**Whole-cell proteome of Escherichia coli K-12 MG1655 in late stationary phase in LB (1 to 226 of 2488)**

Wild-type Escherichia coli K-12 MG1655 was grown in LB broth at 37 °C for 24 hours into late stationary phase, and whole cells were lysed and digested for label-free proteomics. These cells serve as the reference strain in a study of Tsp (Prc), a periplasmic tail-specific protease that limits the build-up of cell-wall remodeling enzymes such as MepS and supports beta-lactam persistence.

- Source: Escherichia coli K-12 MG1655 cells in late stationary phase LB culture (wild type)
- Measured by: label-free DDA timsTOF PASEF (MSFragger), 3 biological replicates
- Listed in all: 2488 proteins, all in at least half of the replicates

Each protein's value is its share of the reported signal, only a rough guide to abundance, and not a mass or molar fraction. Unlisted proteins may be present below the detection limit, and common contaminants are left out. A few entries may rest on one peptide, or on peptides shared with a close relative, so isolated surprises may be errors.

| gene name | protein | share (%) |
| --- | --- | --- |
| tnaA | Tryptophanase | 1.3 |
| ompA | Outer membrane protein A | 1.3 |
| glpK | Glycerol kinase | 1.2 |
| tuf1/tuf2 | Elongation factor Tu 1 | 1.1 |
| aceA | Isocitrate lyase | 0.92 |
| dps | DNA protection during starvation protein | 0.83 |
| groEL1 | Chaperonin GroEL 1 | 0.76 |
| aldA | Lactaldehyde dehydrogenase | 0.72 |
| ompC | Outer membrane porin C | 0.71 |
| mdh | Malate dehydrogenase | 0.69 |
| eno | Enolase | 0.68 |
| glpD | Aerobic glycerol-3-phosphate dehydrogenase | 0.67 |
| gltA | Citrate synthase | 0.67 |
| gadA | Glutamate decarboxylase alpha | 0.65 |
| fusA | Elongation factor G | 0.65 |
| hupA | DNA-binding protein HU-alpha | 0.6 |
| aceE | Pyruvate dehydrogenase E1 component | 0.59 |
| pgk | Phosphoglycerate kinase | 0.58 |
| tig | Trigger factor | 0.57 |
| rpsA | Small ribosomal subunit protein bS1 | 0.56 |
| icd | Isocitrate dehydrogenase [NADP] | 0.55 |
| osmY | Osmotically-inducible protein Y | 0.55 |
| gapA | Glyceraldehyde-3-phosphate dehydrogenase A | 0.52 |
| atpD | ATP synthase subunit beta | 0.52 |
| lpdA | Dihydrolipoyl dehydrogenase | 0.52 |
| rplA | Large ribosomal subunit protein uL1 | 0.52 |
| rpsG | Small ribosomal subunit protein uS7 | 0.49 |
| dnaK | Chaperone protein DnaK | 0.48 |
| osmC | Peroxiredoxin OsmC | 0.48 |
| fliC | Flagellin | 0.48 |
| aceB | Malate synthase A | 0.48 |
| dppA | Dipeptide-binding protein | 0.47 |
| ompX | Outer membrane protein X | 0.46 |
| rplE | Large ribosomal subunit protein uL5 | 0.46 |
| rplL | Large ribosomal subunit protein bL12 | 0.45 |
| rpsC | Small ribosomal subunit protein uS3 | 0.45 |
| rpsB | Small ribosomal subunit protein uS2 | 0.45 |
| sdhA | Succinate dehydrogenase flavoprotein subunit | 0.45 |
| pflB | Formate acetyltransferase 1 | 0.44 |
| fabB | 3-oxoacyl-[acyl-carrier-protein] synthase 1 | 0.43 |
| gnd | 6-phosphogluconate dehydrogenase, decarboxylating | 0.43 |
| mglB | D-galactose/methyl-galactoside binding periplasmic protein MglB | 0.42 |
| hdeB | Acid stress chaperone HdeB | 0.4 |
| rplV | Large ribosomal subunit protein uL22 | 0.4 |
| katG | Catalase-peroxidase | 0.4 |
| ahpC | Alkyl hydroperoxide reductase C | 0.4 |
| osmE | Osmotically-inducible putative lipoprotein OsmE | 0.39 |
| malE | Maltose/maltodextrin-binding periplasmic protein | 0.39 |
| gpmA | 2,3-bisphosphoglycerate-dependent phosphoglycerate mutase | 0.39 |
| fbaB | Fructose-bisphosphate aldolase class 1 | 0.39 |
| rpsE | Small ribosomal subunit protein uS5 | 0.38 |
| deoD | Purine nucleoside phosphorylase DeoD-type | 0.38 |
| kbp | Potassium binding protein Kbp | 0.38 |
| rplP | Large ribosomal subunit protein uL16 | 0.37 |
| acnB | Aconitate hydratase B | 0.37 |
| deoB | Phosphopentomutase | 0.37 |
| rpsR | Small ribosomal subunit protein bS18 | 0.36 |
| cysK | Cysteine synthase A | 0.36 |
| crr | PTS system glucose-specific EIIA component | 0.35 |
| aspA | Aspartate ammonia-lyase | 0.34 |
| sucD | Succinate--CoA ligase [ADP-forming] subunit alpha | 0.33 |
| ompF | Outer membrane porin F | 0.33 |
| rplJ | Large ribosomal subunit protein uL10 | 0.33 |
| hchA | Protein/nucleic acid deglycase HchA | 0.33 |
| sucB | Dihydrolipoyllysine-residue succinyltransferase component of 2-oxoglutarate dehydrogenase complex | 0.33 |
| rpmB | Large ribosomal subunit protein bL28 | 0.32 |
| rbsB | Ribose import binding protein RbsB | 0.32 |
| tsf | Elongation factor Ts | 0.32 |
| rplQ | Large ribosomal subunit protein bL17 | 0.32 |
| hns | DNA-binding protein H-NS | 0.31 |
| acnA | Aconitate hydratase A | 0.31 |
| sodB | Superoxide dismutase [Fe] | 0.31 |
| purA | Adenylosuccinate synthetase | 0.31 |
| htpG | Chaperone protein HtpG | 0.31 |
| rpsP | Small ribosomal subunit protein bS16 | 0.31 |
| rpsH | Small ribosomal subunit protein uS8 | 0.3 |
| adhE | Bifunctional aldehyde-alcohol dehydrogenase AdhE | 0.3 |
| fabI | Enoyl-[acyl-carrier-protein] reductase [NADH] FabI | 0.3 |
| aceF | Dihydrolipoyllysine-residue acetyltransferase component of pyruvate dehydrogenase complex | 0.29 |
| rpsJ | Small ribosomal subunit protein uS10 | 0.29 |
| rpoC | DNA-directed RNA polymerase subunit beta' | 0.29 |
| pckA | Phosphoenolpyruvate carboxykinase (ATP) | 0.29 |
| groES | Co-chaperonin GroES | 0.29 |
| atpA | ATP synthase subunit alpha | 0.28 |
| acs | Acetyl-coenzyme A synthetase | 0.28 |
| rpoB | DNA-directed RNA polymerase subunit beta | 0.28 |
| rplI | Large ribosomal subunit protein bL9 | 0.27 |
| hldD | ADP-L-glycero-D-manno-heptose-6-epimerase | 0.27 |
| rplB | Large ribosomal subunit protein uL2 | 0.27 |
| katE | Catalase HPII | 0.26 |
| gatY | D-tagatose-1,6-bisphosphate aldolase subunit GatY | 0.26 |
| ycaC | Probable hydrolase YcaC | 0.25 |
| rplK | Large ribosomal subunit protein uL11 | 0.25 |
| agp | Glucose-1-phosphatase | 0.25 |
| sucC | Succinate--CoA ligase [ADP-forming] subunit beta | 0.25 |
| tar | Methyl-accepting chemotaxis protein II | 0.24 |
| slp | Outer membrane protein Slp | 0.24 |
| sdhB | Succinate dehydrogenase iron-sulfur subunit | 0.24 |
| tktA | Transketolase 1 | 0.24 |
| ihfA | Integration host factor subunit alpha | 0.24 |
| sucA | 2-oxoglutarate dehydrogenase E1 component | 0.23 |
| rpsI | Small ribosomal subunit protein uS9 | 0.23 |
| talA | Transaldolase A | 0.23 |
| aldB | Aldehyde dehydrogenase B | 0.23 |
| yahK | Aldehyde reductase YahK | 0.23 |
| talB | Transaldolase | 0.23 |
| ompT | Protease 7 | 0.23 |
| clpB | Chaperone protein ClpB | 0.23 |
| raiA | Ribosome-associated inhibitor A | 0.22 |
| rpsM | Small ribosomal subunit protein uS13 | 0.22 |
| ptsI | Phosphoenolpyruvate-protein phosphotransferase | 0.22 |
| yibT | Uncharacterized protein YibT | 0.22 |
| rplO | Large ribosomal subunit protein uL15 | 0.22 |
| hdhA | 7alpha-hydroxysteroid dehydrogenase | 0.22 |
| glnA | Glutamine synthetase | 0.21 |
| rpsD | Small ribosomal subunit protein uS4 | 0.21 |
| Ecok1_09050 | NAD(P)H dehydrogenase (quinone) | 0.21 |
| crp | DNA-binding transcriptional dual regulator CRP | 0.21 |
| rplF | Large ribosomal subunit protein uL6 | 0.21 |
| ybjP | Uncharacterized lipoprotein YbjP | 0.21 |
| secB | Protein-export protein SecB | 0.2 |
| glyS | Glycine--tRNA ligase beta subunit | 0.2 |
| degP | Periplasmic serine endoprotease DegP | 0.19 |
| grxD | Glutaredoxin 4 | 0.19 |
| tpx | Thiol peroxidase | 0.19 |
| gabT | 4-aminobutyrate aminotransferase GabT | 0.19 |
| rpsK | Small ribosomal subunit protein uS11 | 0.19 |
| rplX | Large ribosomal subunit protein uL24 | 0.19 |
| yaeH | UPF0325 protein YaeH | 0.19 |
| yggX | Probable Fe(2+)-trafficking protein | 0.19 |
| ppsA | Phosphoenolpyruvate synthase | 0.19 |
| glpQ | Glycerophosphodiester phosphodiesterase, periplasmic | 0.19 |
| nuoC | NADH-quinone oxidoreductase subunit C/D | 0.19 |
| lysU | Lysine--tRNA ligase, heat inducible | 0.19 |
| cydA | Cytochrome bd-I ubiquinol oxidase subunit 1 | 0.19 |
| glcB | Malate synthase G | 0.18 |
| grxB | Glutaredoxin 2 | 0.18 |
| rplM | Large ribosomal subunit protein uL13 | 0.18 |
| ndk | Nucleoside diphosphate kinase | 0.18 |
| pykF | Pyruvate kinase I | 0.18 |
| serS | Serine--tRNA ligase | 0.18 |
| sspA | Stringent starvation protein A | 0.17 |
| infB | Translation initiation factor IF-2 | 0.17 |
| oppA | Periplasmic oligopeptide-binding protein OppA | 0.17 |
| rpsF | Small ribosomal subunit protein bS6 | 0.17 |
| gabD | Succinate-semialdehyde dehydrogenase [NADP(+)] GabD | 0.17 |
| iscS | Cysteine desulfurase IscS | 0.17 |
| rplC | Large ribosomal subunit protein uL3 | 0.17 |
| moaB | Molybdenum cofactor biosynthesis protein B | 0.17 |
| pykA | Pyruvate kinase II | 0.17 |
| glnH | Glutamine-binding periplasmic protein | 0.17 |
| pta | Phosphate acetyltransferase | 0.16 |
| pgi | Glucose-6-phosphate isomerase | 0.16 |
| trxA | Thioredoxin 1 | 0.16 |
| pyrB | Aspartate carbamoyltransferase catalytic subunit | 0.16 |
| asnS | Asparagine--tRNA ligase | 0.16 |
| prs | Ribose-phosphate pyrophosphokinase | 0.16 |
| upp | Uracil phosphoribosyltransferase | 0.15 |
| eda | KHG/KDPG aldolase | 0.15 |
| yfcZ | UPF0381 protein YfcZ | 0.15 |
| galU | UTP--glucose-1-phosphate uridylyltransferase | 0.15 |
| udp | Uridine phosphorylase | 0.15 |
| ftnA | Bacterial non-heme ferritin | 0.15 |
| prpC | 2-methylcitrate synthase | 0.15 |
| rho | Transcription termination factor Rho | 0.15 |
| rplU | Large ribosomal subunit protein bL21 | 0.15 |
| ridA | 2-iminobutanoate/2-iminopropanoate deaminase | 0.15 |
| ileS | Isoleucine--tRNA ligase | 0.15 |
| alaS | Alanine--tRNA ligase | 0.15 |
| accB | Biotin carboxyl carrier protein of acetyl-CoA carboxylase | 0.14 |
| ydgA | Protein YdgA | 0.14 |
| pyrG | CTP synthase | 0.14 |
| bfr | Bacterioferritin | 0.14 |
| lamB | Maltoporin | 0.14 |
| ansB | L-asparaginase 2 | 0.14 |
| fkpA | FKBP-type peptidyl-prolyl cis-trans isomerase FkpA | 0.14 |
| yeaG | Serine/threonine kinase YeaG | 0.14 |
| hemL | Glutamate-1-semialdehyde 2,1-aminomutase | 0.14 |
| prpB | 2-methylisocitrate lyase | 0.14 |
| pepT | Peptidase T | 0.14 |
| minD | Septum site-determining protein MinD | 0.14 |
| rpsT | Small ribosomal subunit protein bS20 | 0.13 |
| pepB | Peptidase B | 0.13 |
| garR | 2-hydroxy-3-oxopropionate reductase | 0.13 |
| rplD | Large ribosomal subunit protein uL4 | 0.13 |
| mreB | Cell shape-determining protein MreB | 0.13 |
| fabA | 3-hydroxydecanoyl-[acyl-carrier-protein] dehydratase | 0.13 |
| lysS | Lysine--tRNA ligase | 0.13 |
| ybaY | Uncharacterized lipoprotein YbaY | 0.13 |
| tktB | Transketolase 2 | 0.13 |
| rpoS | RNA polymerase sigma factor RpoS | 0.13 |
| thrS | Threonine--tRNA ligase | 0.13 |
| arcA | Aerobic respiration control protein ArcA | 0.13 |
| sthA | Soluble pyridine nucleotide transhydrogenase | 0.13 |
| galF | UTP--glucose-1-phosphate uridylyltransferase | 0.13 |
| bcp | Peroxiredoxin Bcp | 0.13 |
| grcA | Autonomous glycyl radical cofactor | 0.13 |
| sseA | 3-mercaptopyruvate sulfurtransferase | 0.13 |
| ettA | Energy-dependent translational throttle protein EttA | 0.13 |
| poxB | Pyruvate dehydrogenase [ubiquinone] | 0.13 |
| ackA | Acetate kinase | 0.13 |
| pal | Peptidoglycan-associated lipoprotein | 0.13 |
| gcvP | Glycine dehydrogenase (decarboxylating) | 0.13 |
| nuoG | NADH-quinone oxidoreductase subunit G | 0.13 |
| can | Carbonic anhydrase 2 | 0.12 |
| kbl | 2-amino-3-ketobutyrate coenzyme A ligase | 0.12 |
| lpp | Major outer membrane lipoprotein Lpp | 0.12 |
| maeB | NADP-dependent malic enzyme | 0.12 |
| fur | Ferric uptake regulation protein | 0.12 |
| argT | Lysine/arginine/ornithine-binding periplasmic protein | 0.12 |
| gcvT | Aminomethyltransferase | 0.12 |
| rne | Ribonuclease E | 0.12 |
| ftsH | ATP-dependent zinc metalloprotease FtsH | 0.12 |
| fumA | Fumarate hydratase class I, aerobic | 0.12 |
| pnp | Polyribonucleotide nucleotidyltransferase | 0.12 |
| proS | Proline--tRNA ligase | 0.12 |
| prlC | Oligopeptidase A | 0.12 |
| glpA | Anaerobic glycerol-3-phosphate dehydrogenase subunit A | 0.12 |
| ychF | Ribosome-binding ATPase YchF | 0.12 |
| dadA | D-amino acid dehydrogenase | 0.12 |
| nusG | Transcription termination/antitermination protein NusG | 0.11 |
| ttdB | L(+)-tartrate dehydratase subunit beta | 0.11 |
| efp | Elongation factor P | 0.11 |
| curA | NADPH-dependent curcumin reductase | 0.11 |
| grpE | Protein GrpE | 0.11 |
| pepD | Cytosol non-specific dipeptidase | 0.11 |

Starvation and stationary-phase proteins rank high: Dps, OsmY, OsmC, OsmE and the acid-stress chaperone HdeB sit beside the glyoxylate-shunt enzymes isocitrate lyase and malate synthase, tryptophanase and glycerol kinase, which fits carbon scavenging in spent LB. Abundant outer membrane proteins (OmpA, OmpC, OmpX) and flagellin are also near the top. The Tsp protease itself is detected at a low level.